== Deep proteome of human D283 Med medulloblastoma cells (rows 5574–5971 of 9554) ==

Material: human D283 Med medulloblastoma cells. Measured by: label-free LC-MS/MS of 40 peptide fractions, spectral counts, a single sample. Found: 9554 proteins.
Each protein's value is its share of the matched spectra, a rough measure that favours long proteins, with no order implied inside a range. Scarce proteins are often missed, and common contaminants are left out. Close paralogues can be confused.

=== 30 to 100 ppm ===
• AATK
• ABCB8
• ABCC6
• ABHD4
• ABR
• ABRAXAS1
• ACOT13
• ACTBL2
• ADA
• ADISSP
• ADK
• AFTPH
• AGTRAP
• AKAP12
• AKT3
• ALG6
• ANGEL1
• ANKIB1
• ANKRD12
• ANKRD63
• ANKS3
• AP4B1
• APPBP2
• ARL6IP5
• ARSA
• ASB3
• ASL
• ATP7B
• ATPAF1
• ATXN7
• AUH
• BICD2
• BOLA2
• BROX
• BTBD2
• BTF3L4
• C1orf50
• C2CD2L
• C9orf78
• CALCOCO1
• CAMKV
• CAPN15
• CAPNS1
• CASP7
• CCDC9B
• CCHCR1
• CCNY
• CDC25C
• CDC6
• CDCA7
• CDK17
• CELF6
• CENPQ
• CEP162
• CEP43
• CHKA
• CHMP4A
• CHST10
• CISD3
• CLCN3
• CNTRL
• COA7
• COL11A1
• COQ4
• COX7A2L
• COX7C
• CPE
• CPEB2
• CRACD
• CTU2
• CUTC
• CWC25
• CZIB
• DHCR7
• DNAJC14
• DNAJC17
• DNAJC6
• DNASE2
• DPY19L3
• DRAP1
• DSCC1
• DTX3L
• DVL3
• E4F1
• EFNB3
• EGFR
• EHD2
• EHD3
• ELP6
• EMC2
• EME1
• ENC1
• ENOPH1
• ENPP1
• ENTPD4
• ERCC8
• ETV3
• EVL
• EXOC6
• EXOSC6
• EXOSC9
• FAM111B
• FAM13A
• FAM234B
• FAM53C
• FANCG
• FANCM
• FASTKD3
• FBXL6
• FBXO46
• FCGRT
• FHL1
• FHOD1
• FLYWCH2
• FN3KRP
• FRMD6
• FRS2
• FSD1
• GALE
• GATD1
• GEN1
• GET4
• GKAP1
• GLRX5
• GLT8D1
• GM2A
• GNAZ
• GNPTG
• GOLPH3L
• GPR158
• GSG1
• GSTCD
• GSTZ1
• GTF2F1
• GUSB
• HACE1
• HCCS
• HDAC7
• HMGXB3
• HMOX1
• HMX3
• HOMER3
• HOOK1
• HOXC4
• HUS1
• HYCC1
• IAH1
• ILDR2
• INHBE
• INO80B
• INPP5K
• ITPKC
• ITPRIP
• KBTBD11
• KCNH1
• KCTD18
• KDM4D
• KIAA0586
• KIAA1328
• KLF13
• KMT5C
• LIN37
• LIN52
• LIPA
• LIX1L
• LRIG1
• LRRC20
• LRRC24
• LRRC38
• LSM11
• MAD2L2
• MAEA
• MAML1
• MAMLD1
• MAN1A1
• MARCKS
• MEAK7
• MEIS1
• METTL26
• MGRN1
• MIX23
• MLXIP
• MRM3
• MRPL14
• MRPL48
• MRPL51
• MRPS18B
• MTARC2
• MTFR1
• MTRF1L
• MYADM
• N4BP2L2
• NAA16
• NCS1
• NDUFA4
• NDUFAF5
• NDUFS8
• NEDD9
• NENF
• NFKBIA
• NFU1
• NHSL1
• NKIRAS2
• NKX2-4
• NKX6-1
• NME3
• NMRAL1
• NNAT
• NOP16
• NQO1
• NSUN4
• NT5C
• NUBPL
• NUDT15
• NUDT6
• NUTF2
• OBI1
• OFD1
• PALM2AKAP2
• PARVB
• PCBD1
• PDE6A
• PECR
• PEX5
• PFDN2
• PFKFB2
• PHF23
• PHYHIPL
• PI4K2B
• PIAS3
• PIGA
• PIK3CB
• PLGRKT
• PMS1
• PNPLA2
• PODXL2
• POLL
• POLR1F
• PPP1R11
• PPP2R5E
• PPP3R1
• PRELP
• PRPS2
• PSMG1
• PSMG2
• PTER
• PTMA
• PTOV1
• PTPN12
• PTPN21
• PYM1
• RAB3A
• RAB5A
• RABL6
• RAD51
• RANBP3
• RAPGEF1
• RASGEF1B
• RBM8A
• RDH14
• REPS2
• RFX5
• RING1
• RNF113A
• RP9
• RPA3
• RRAD
• RUNDC3A
• SAP30
• SCAMP2
• SCNM1
• SDCCAG8
• SEC11C
• SEMA3A
• SEPTIN8
• SERPINE2
• SH3GLB1
• SHARPIN
• SHKBP1
• SIRT3
• SIX1
• SLC25A30
• SLC25A33
• SLC25A44
• SLC30A5
• SLC30A9
• SLC5A3
• SLC9A1
• SLF1
• SLITRK5
• SMAP2
• SNX17
• SNX25
• SNX32
• SP9
• SPART
• SPC25
• SPHK2
• SPIRE1
• SPPL2B
• SPRYD7
• SREBF1
• SRI
• STK33
• STK35
• STK36
• STX18
• STX2
• STX8
• SUCO
• SUFU
• SURF2
• SYAP1
• SYDE1
• TAPBP
• TBC1D1
• TBC1D10A
• TBC1D25
• TBP
• TCEANC2
• TCF7L2
• TCP11L1
• TENT2
• TFCP2
• THAP11
• THTPA
• TIMM8A
• TIMM9
• TIMP3
• TM7SF3
• TMEM106B
• TMEM115
• TMEM14C
• TMEM41B
• TMEM63C
• TMX4
• TP73
• TPD52L1
• TPMT
• TPRKB
• TRAPPC3
• TRIM3
• TRIM36
• TRIM9
• TRMT11
• TROAP
• TRPT1
• TSEN54
• TSHZ1
• TSHZ2
• TSKU
• TSPO
• TWF2
• TXN
• TXNDC9
• UBA5
• UBE2F
• UBL7
• UCK2
• UFM1
• UNKL
• UQCC1
• UROD
• USP37
• USP46
• UTP23
• VAMP7
• VPS28
• VWA5A
• WASF2
• WASF3
• WBP4
• WDR55
• WHR1
• WNK2
• WNK3
• WWTR1
• YJU2
• ZBTB44
• ZBTB7A
• ZC3HAV1L
• ZFP36L1
• ZFP64
• ZNF133
• ZNF197
• ZNF302
• ZNF317
• ZNF335
• ZNF397
• ZNF428
• ZNF628
• ZNF639
• ZNF655
• ZNF721
• ZNF749
• ZNF845
• ZSCAN26
• ZSCAN29